# Triqk Triple QxxK/R motif-containing protein in Rattus norvegicus [Q5EB66]

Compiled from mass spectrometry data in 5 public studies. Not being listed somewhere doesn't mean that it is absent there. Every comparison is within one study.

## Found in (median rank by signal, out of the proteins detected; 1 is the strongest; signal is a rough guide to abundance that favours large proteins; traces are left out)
INS-1 cells; rank 3100 of 5000 (1 study)
bone marrow mesenchymal stromal cells; rank 4300 of 7300 (1 study)
hippocampus; rank 4600 of 8500 (2 studies, 3400 to 5800)
INS-1E cells; rank 5300 of 10000 (1 study)

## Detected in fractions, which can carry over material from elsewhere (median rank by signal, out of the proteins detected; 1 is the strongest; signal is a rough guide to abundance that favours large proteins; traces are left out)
INS-1E cells, membranes; rank 2600 of 9300 (1 study)

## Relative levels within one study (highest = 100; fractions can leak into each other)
fractions of INS-1E cells: membranes 100, whole 30, nucleus 18

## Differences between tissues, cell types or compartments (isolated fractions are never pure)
membrane fraction vs total lysate — Rattus norvegicus INS-1E cells — 2.7x higher (n=3)